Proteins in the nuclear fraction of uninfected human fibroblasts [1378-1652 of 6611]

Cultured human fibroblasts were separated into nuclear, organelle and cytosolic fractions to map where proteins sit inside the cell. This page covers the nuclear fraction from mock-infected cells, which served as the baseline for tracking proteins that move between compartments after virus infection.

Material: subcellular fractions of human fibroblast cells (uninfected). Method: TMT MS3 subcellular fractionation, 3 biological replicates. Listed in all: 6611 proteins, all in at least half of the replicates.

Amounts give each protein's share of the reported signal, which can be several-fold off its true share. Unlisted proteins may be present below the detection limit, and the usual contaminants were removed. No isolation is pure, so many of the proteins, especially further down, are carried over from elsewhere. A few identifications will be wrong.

| Gene | Accession | Amount (%) |
| --- | --- | --- |
| EMG1 | Q92979 | 0.018 |
| NFIC | P08651 | 0.018 |
| CTBP2 | P56545 | 0.018 |
| NCLN | Q969V3 | 0.018 |
| POLR2E | P19388 | 0.018 |
| BUD31 | P41223 | 0.018 |
| NRP1 | O14786 | 0.018 |
| RCN3 | Q96D15 | 0.018 |
| NOP16 | Q9Y3C1 | 0.018 |
| SCAF8 | Q9UPN6 | 0.018 |
| CACNA2D1 | P54289 | 0.018 |
| RPP30 | P78346 | 0.018 |
| ITPR2 | Q14571 | 0.018 |
| ZNF207 | O43670 | 0.018 |
| GEMIN5 | Q8TEQ6 | 0.018 |
| PCF11 | O94913 | 0.018 |
| FADS2 | O95864 | 0.018 |
| LUM | P51884 | 0.018 |
| RBM5 | P52756 | 0.018 |
| NCBP3 | Q53F19 | 0.018 |
| PEAK1 | Q9H792 | 0.018 |
| UGP2 | Q16851 | 0.018 |
| RPLP2 | P05387 | 0.018 |
| WNT5A | P41221 | 0.018 |
| NOC4L | Q9BVI4 | 0.018 |
| SMARCAD1 | Q9H4L7 | 0.018 |
| REXO4 | Q9GZR2 | 0.018 |
| LGALS3 | P17931 | 0.018 |
| MYEF2 | Q9P2K5 | 0.018 |
| NUP62 | P37198 | 0.018 |
| CTTN | Q14247 | 0.018 |
| PPIL4 | Q8WUA2 | 0.018 |
| DARS2 | Q6PI48 | 0.018 |
| CYP51A1 | Q16850 | 0.018 |
| ZNF644 | Q9H582 | 0.018 |
| ITGA6 | P23229 | 0.018 |
| MAGED2 | Q9UNF1 | 0.018 |
| DDR2 | Q16832 | 0.018 |
| TMED9 | Q9BVK6 | 0.018 |
| PYCR1 | P32322 | 0.018 |
| RAD18 | Q9NS91 | 0.018 |
| RBBP4 | Q09028 | 0.018 |
| MED1 | Q15648 | 0.018 |
| RO60 | P10155 | 0.018 |
| CKAP2L | Q8IYA6 | 0.018 |
| FGF2 | P09038 | 0.018 |
| PYCR2 | Q96C36 | 0.018 |
| KIDINS220 | Q9ULH0 | 0.018 |
| PCOLCE | Q15113 | 0.018 |
| ARHGEF1 | Q92888 | 0.018 |
| HIBADH | P31937 | 0.018 |
| PSMD14 | O00487 | 0.018 |
| H2AC11 | P0C0S8 | 0.018 |
| MAGOHB | Q96A72 | 0.018 |
| MRTO4 | Q9UKD2 | 0.018 |
| PMPCA | Q10713 | 0.018 |
| LPP | Q93052 | 0.018 |
| IRF2BPL | Q9H1B7 | 0.018 |
| SF3B4 | Q15427 | 0.018 |
| ECT2 | Q9H8V3 | 0.018 |
| SH3PXD2B | A1X283 | 0.018 |
| INTS4 | Q96HW7 | 0.018 |
| RBFOX2 | O43251 | 0.018 |
| TLE4 | Q04727 | 0.017 |
| BCAP29 | Q9UHQ4 | 0.017 |
| ILVBL | A1L0T0 | 0.017 |
| VRK2 | Q86Y07 | 0.017 |
| RFTN1 | Q14699 | 0.017 |
| PPIL2 | Q13356 | 0.017 |
| PWP2 | Q15269 | 0.017 |
| PPP1R9B | Q96SB3 | 0.017 |
| COPS5 | Q92905 | 0.017 |
| SGPL1 | O95470 | 0.017 |
| SRPRB | Q9Y5M8 | 0.017 |
| TOMM40 | O96008 | 0.017 |
| NCAPH2 | Q6IBW4 | 0.017 |
| PRRC2B | Q5JSZ5 | 0.017 |
| CARS1 | P49589 | 0.017 |
| ZC3H13 | Q5T200 | 0.017 |
| RPL28 | P46779 | 0.017 |
| RTF1 | Q92541 | 0.017 |
| YTHDF3 | Q7Z739 | 0.017 |
| FYCO1 | Q9BQS8 | 0.017 |
| LAMA4 | Q16363 | 0.017 |
| DNAJC10 | Q8IXB1 | 0.017 |
| PCM1 | Q15154 | 0.017 |
| LBR | Q14739 | 0.017 |
| SRSF10 | O75494 | 0.017 |
| GTF2E2 | P29084 | 0.017 |
| CHLSN | Q9BRJ6 | 0.017 |
| BYSL | Q13895 | 0.017 |
| EP300 | Q09472 | 0.017 |
| STRAP | Q9Y3F4 | 0.017 |
| ETHE1 | O95571 | 0.017 |
| PFKP | Q01813 | 0.017 |
| STOM | P27105 | 0.017 |
| DCAF1 | Q9Y4B6 | 0.017 |
| HSPA2 | P54652 | 0.017 |
| EIF2AK2 | P19525 | 0.017 |
| DIMT1 | Q9UNQ2 | 0.017 |
| MTCL1 | Q9Y4B5 | 0.017 |
| SMC6 | Q96SB8 | 0.017 |
| CDC37 | Q16543 | 0.017 |
| HMOX2 | P30519 | 0.017 |
| RBBP5 | Q15291 | 0.017 |
| ANAPC7 | Q9UJX3 | 0.017 |
| GPATCH8 | Q9UKJ3 | 0.017 |
| PAXBP1 | Q9Y5B6 | 0.017 |
| MYO6 | Q9UM54 | 0.017 |
| MAN2A1 | Q16706 | 0.017 |
| SERPINE1 | P05121 | 0.017 |
| QARS1 | P47897 | 0.017 |
| CAT | P04040 | 0.017 |
| FHL2 | Q14192 | 0.017 |
| MED23 | Q9ULK4 | 0.017 |
| SAP18 | O00422 | 0.017 |
| NDC80 | O14777 | 0.017 |
| RRP15 | Q9Y3B9 | 0.017 |
| METAP1 | P53582 | 0.017 |
| SUZ12 | Q15022 | 0.017 |
| RPL37A | P61513 | 0.017 |
| DNAJB11 | Q9UBS4 | 0.017 |
| EXOC6B | Q9Y2D4 | 0.017 |
| INF2 | Q27J81 | 0.017 |
| FILIP1L | Q4L180 | 0.017 |
| CD2AP | Q9Y5K6 | 0.017 |
| ATF7IP | Q6VMQ6 | 0.017 |
| IDH3B | O43837 | 0.017 |
| PRDX5 | P30044 | 0.017 |
| CEP170 | Q5SW79 | 0.017 |
| SUCLG1 | P53597 | 0.017 |
| STIM1 | Q13586 | 0.017 |
| POLR1B | Q9H9Y6 | 0.017 |
| NOL8 | Q76FK4 | 0.017 |
| VWA8 | A3KMH1 | 0.017 |
| SIPA1L3 | O60292 | 0.017 |
| PUS7 | Q96PZ0 | 0.017 |
| LTN1 | O94822 | 0.017 |
| WFS1 | O76024 | 0.017 |
| JAK1 | P23458 | 0.017 |
| PPIE | Q9UNP9 | 0.017 |
| DLG1 | Q12959 | 0.017 |
| WASHC5 | Q12768 | 0.017 |
| DNM1L | O00429 | 0.017 |
| ADGRE5 | P48960 | 0.017 |
| CAPZB | P47756 | 0.017 |
| HDAC1 | Q13547 | 0.017 |
| PPIG | Q13427 | 0.017 |
| PRCC | Q92733 | 0.017 |
| MRPS9 | P82933 | 0.017 |
| ZNF217 | O75362 | 0.017 |
| CYB5R1 | Q9UHQ9 | 0.017 |
| RANBP3 | Q9H6Z4 | 0.017 |
| EXOC3 | O60645 | 0.017 |
| ATP5PF | P18859 | 0.017 |
| PDPR | Q8NCN5 | 0.017 |
| ACTR1A | P61163 | 0.017 |
| RAPH1 | Q70E73 | 0.017 |
| GNAS | Q5JWF2 | 0.016 |
| VPS35 | Q96QK1 | 0.016 |
| SMG1 | Q96Q15 | 0.016 |
| SLU7 | O95391 | 0.016 |
| BRIP1 | Q9BX63 | 0.016 |
| ATAD3A | Q9NVI7 | 0.016 |
| SACM1L | Q9NTJ5 | 0.016 |
| VAPB | O95292 | 0.016 |
| DDX31 | Q9H8H2 | 0.016 |
| SYNPO | Q8N3V7 | 0.016 |
| EIF5 | P55010 | 0.016 |
| CGGBP1 | Q9UFW8 | 0.016 |
| CPSF3 | Q9UKF6 | 0.016 |
| PMPCB | O75439 | 0.016 |
| FRG1 | Q14331 | 0.016 |
| NAV1 | Q8NEY1 | 0.016 |
| MYL9 | P24844 | 0.016 |
| KIF2A | O00139 | 0.016 |
| HSD17B12 | Q53GQ0 | 0.016 |
| SWAP70 | Q9UH65 | 0.016 |
| EHD3 | Q9NZN3 | 0.016 |
| CPD | O75976 | 0.016 |
| UPF2 | Q9HAU5 | 0.016 |
| MRPL15 | Q9P015 | 0.016 |
| WDR70 | Q9NW82 | 0.016 |
| MKLN1 | Q9UL63 | 0.016 |
| MCU | Q8NE86 | 0.016 |
| H1-2 | P16403 | 0.016 |
| MED14 | O60244 | 0.016 |
| PHLDB2 | Q86SQ0 | 0.016 |
| PPFIA1 | Q13136 | 0.016 |
| RAP1A | P62834 | 0.016 |
| DNAJC7 | Q99615 | 0.016 |
| NACA | E9PAV3 | 0.016 |
| CLPB | Q9H078 | 0.016 |
| DNAJC11 | Q9NVH1 | 0.016 |
| CPT1A | P50416 | 0.016 |
| RHOA | P61586 | 0.016 |
| SMNDC1 | O75940 | 0.016 |
| YME1L1 | Q96TA2 | 0.016 |
| RRP9 | O43818 | 0.016 |
| REEP5 | Q00765 | 0.016 |
| DHX37 | Q8IY37 | 0.016 |
| ERAP2 | Q6P179 | 0.016 |
| RCOR1 | Q9UKL0 | 0.016 |
| RAC1 | P63000 | 0.016 |
| PAK1IP1 | Q9NWT1 | 0.016 |
| PNKP | Q96T60 | 0.016 |
| YY1 | P25490 | 0.016 |
| MRPL44 | Q9H9J2 | 0.016 |
| SKIC8 | Q9GZS3 | 0.016 |
| FDXR | P22570 | 0.016 |
| NIPSNAP3A | Q9UFN0 | 0.016 |
| EPHX1 | P07099 | 0.016 |
| NFXL1 | Q6ZNB6 | 0.016 |
| HARS1 | P12081 | 0.016 |
| MICAL2 | O94851 | 0.016 |
| FYTTD1 | Q96QD9 | 0.016 |
| PTGS2 | P35354 | 0.016 |
| WDR5 | P61964 | 0.016 |
| CDC23 | Q9UJX2 | 0.016 |
| POLR1E | Q9GZS1 | 0.016 |
| OSBPL3 | Q9H4L5 | 0.016 |
| POLR1G | O15446 | 0.016 |
| VPS53 | Q5VIR6 | 0.016 |
| CLCC1 | Q96S66 | 0.016 |
| AHNAK2 | Q8IVF2 | 0.016 |
| RCOR3 | Q9P2K3 | 0.016 |
| RPL27 | P61353 | 0.016 |
| CUL2 | Q13617 | 0.016 |
| RSBN1L | Q6PCB5 | 0.016 |
| HMMR | O75330 | 0.016 |
| COL11A1 | P12107 | 0.016 |
| SLC25A1 | P53007 | 0.016 |
| MED15 | Q96RN5 | 0.016 |
| PC | P11498 | 0.016 |
| TOX4 | O94842 | 0.016 |
| TECR | Q9NZ01 | 0.016 |
| UBE2I | P63279 | 0.016 |
| INTS9 | Q9NV88 | 0.016 |
| OS9 | Q13438 | 0.016 |
| FBXO38 | Q6PIJ6 | 0.016 |
| CCDC86 | Q9H6F5 | 0.016 |
| CTDSPL2 | Q05D32 | 0.016 |
| BICD2 | Q8TD16 | 0.016 |
| AKAP8L | Q9ULX6 | 0.016 |
| TRMT1L | Q7Z2T5 | 0.016 |
| CSRP2 | Q16527 | 0.016 |
| HERC4 | Q5GLZ8 | 0.016 |
| TAF6 | P49848 | 0.016 |
| TXNDC12 | O95881 | 0.016 |
| RPS28 | P62857 | 0.016 |
| CLIP2 | Q9UDT6 | 0.016 |
| DDX49 | Q9Y6V7 | 0.016 |
| ANAPC1 | Q9H1A4 | 0.016 |
| ASAP1 | Q9ULH1 | 0.016 |
| PPP4R2 | Q9NY27 | 0.016 |
| RBM22 | Q9NW64 | 0.016 |
| NF2 | P35240 | 0.016 |
| WDR26 | Q9H7D7 | 0.016 |
| FAF2 | Q96CS3 | 0.016 |
| ARHGAP17 | Q68EM7 | 0.016 |
| USO1 | O60763 | 0.015 |
| PAPSS1 | O43252 | 0.015 |
| PLAA | Q9Y263 | 0.015 |
| CELF1 | Q92879 | 0.015 |
| UGGT2 | Q9NYU1 | 0.015 |
| NDUFV2 | P19404 | 0.015 |
| LEMD2 | Q8NC56 | 0.015 |
| SETD3 | Q86TU7 | 0.015 |
| TOR1AIP2 | Q8NFQ8 | 0.015 |
| SRFBP1 | Q8NEF9 | 0.015 |
| SBDS | Q9Y3A5 | 0.015 |
| LSG1 | Q9H089 | 0.015 |
| IVD | P26440 | 0.015 |
| EEFSEC | P57772 | 0.015 |
| NUP35 | Q8NFH5 | 0.015 |